## Arabidopsis thaliana Peptide methionine sulfoxide reductase A3 (MSRA3)

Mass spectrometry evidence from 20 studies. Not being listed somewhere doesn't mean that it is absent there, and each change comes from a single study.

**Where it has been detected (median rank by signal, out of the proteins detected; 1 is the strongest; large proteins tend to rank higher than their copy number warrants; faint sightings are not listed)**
  dry seed: #360 of 2800 (1 study)
  seed: #1200 of 7800 (1 study)
  seedling: #2000 of 6000 (6 studies, 1700 to 3200)
  rosette: #1900 of 4600 (2 studies, 1800 to 2100)
  root: #2800 of 7100 (4 studies, 1600 to 3600)
  whole plant: #2800 of 6300 (3 studies, 1300 to 4400)
  cell suspension culture: #2700 of 4800 (1 study)
  shoot: #3500 of 6100 (2 studies, 2800 to 4100)

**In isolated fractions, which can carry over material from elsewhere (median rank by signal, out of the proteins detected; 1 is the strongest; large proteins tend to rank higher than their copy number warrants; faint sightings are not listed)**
  hypocotyl, cytosol: #520 of 2900 (1 study)
  cell suspension culture, soluble fraction: #1800 of 6000 (1 study)

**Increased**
  leaves of hydroponically grown Arabidopsis thaliana plants carrying dexamethasone-inducible Agrobacterium ipt (DEX:IPT) | cold (5 °C, 7 days) in the dark vs 20 °C at standard light, both with dexamethasone | 2.2-fold
  Arabidopsis thaliana Col-0 plants | nitrogen starvation vs control with nitrogen | 1.9-fold (n=4)
  Arabidopsis thaliana plants | nitrogen starvation vs control with nitrogen, in atg5 knockout | 2.7-fold (n=4)
  Arabidopsis thaliana plants | nitrogen starvation vs control with nitrogen, in atg7 knockout | 1.9-fold (n=4)
  Arabidopsis thaliana plants | carbon starvation vs control with carbon, in atg8 nine-gene mutant | 1.9-fold (n=4)
  Arabidopsis thaliana plants | nitrogen starvation vs control with nitrogen, in atg8 nine-gene mutant | 2.7-fold (n=4)

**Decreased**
  roots of 11-day-old Arabidopsis thaliana seedlings | 10 mM KNO3 vs 1 mM KNO3, in anac mutant | 1.7-fold (n=3)